**MOGS (Mannosyl-oligosaccharide glucosidase), Felis catus [M3XE28]**

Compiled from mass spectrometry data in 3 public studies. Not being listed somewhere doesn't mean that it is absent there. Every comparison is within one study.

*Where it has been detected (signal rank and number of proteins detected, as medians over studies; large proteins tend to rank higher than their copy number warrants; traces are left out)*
• renal cortex | no. 1200 of 2600 (1 study)
• oocytes | no. 1400 of 3200 (1 study)
• connective tissue | no. 1200 of 1800 (1 study)